Title: Bacillus subtilis purR Purine biosynthesis transcriptional repressor PurR

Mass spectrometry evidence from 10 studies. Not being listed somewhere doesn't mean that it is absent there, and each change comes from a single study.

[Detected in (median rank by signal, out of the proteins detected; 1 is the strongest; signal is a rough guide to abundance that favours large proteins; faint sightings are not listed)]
- pellicle biofilm; rank 660 of 2500 (1 study)
- cultured cells; rank 790 of 1700 (6 studies, 460 to 970)
- spores; rank 860 of 1500 (2 studies, 860 to 870)
- spores and germinating cells; rank 840 of 1500 (1 study)

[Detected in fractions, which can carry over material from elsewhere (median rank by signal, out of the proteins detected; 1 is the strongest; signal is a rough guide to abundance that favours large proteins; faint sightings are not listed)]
- cultured cells, soluble fraction; rank 480 of 1700 (1 study)

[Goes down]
- 3% ethanol (60 min) vs untreated, in stressosome deletion strain — Bacillus subtilis PY79 cells with clean deletion of rsbRA-rsbS and all other stressosome components — 1.6-fold (n=3)